== Plasmodium falciparum PF3D7_1029400 (LEM3/CDC50 family protein, putative) ==

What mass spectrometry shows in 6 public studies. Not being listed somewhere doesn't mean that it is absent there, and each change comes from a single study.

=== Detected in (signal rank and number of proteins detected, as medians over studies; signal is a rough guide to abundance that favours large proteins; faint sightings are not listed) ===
gametocytes	#1300 of 4300 (1 study)
cultured cells	#1700 of 3800 (2 studies, 1200 to 2300)
asexual blood stage (Plasmodium falciparum with Homo sapiens)	#2400 of 5900 (1 study)
stage V gametocytes	#1500 of 2300 (1 study)

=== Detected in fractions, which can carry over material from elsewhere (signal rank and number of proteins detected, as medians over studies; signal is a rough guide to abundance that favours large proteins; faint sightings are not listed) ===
gametocytes, 25-35% sucrose fraction	#300 of 1600 (1 study)

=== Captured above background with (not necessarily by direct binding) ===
streptavidin pull-downs from Plasmodium falciparum 3D7 blood-stage parasites expressing 2xFKBP-PfVAP and FRB-miniTurbo | rapalog-induced miniTurbo recruitment to PfVAP vs no rapalog | 3.4x (n=3)